== Cricetulus griseus I79_000613 (Disks large-like 1) [G3GSJ8] ==

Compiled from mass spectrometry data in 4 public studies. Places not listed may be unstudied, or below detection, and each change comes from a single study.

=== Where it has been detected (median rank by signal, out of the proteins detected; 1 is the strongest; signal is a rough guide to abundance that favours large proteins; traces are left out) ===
CHO-K1GS cells [rank 1300 of 4700 (1 study)]
CHO-K1 cells [rank 1700 of 4400 (3 studies, 1700 to 3000)]

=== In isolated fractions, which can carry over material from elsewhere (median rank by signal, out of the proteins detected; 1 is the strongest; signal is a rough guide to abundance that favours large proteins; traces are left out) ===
CHO cells, subcellular fractions pooled [rank 440 of 4600 (1 study)]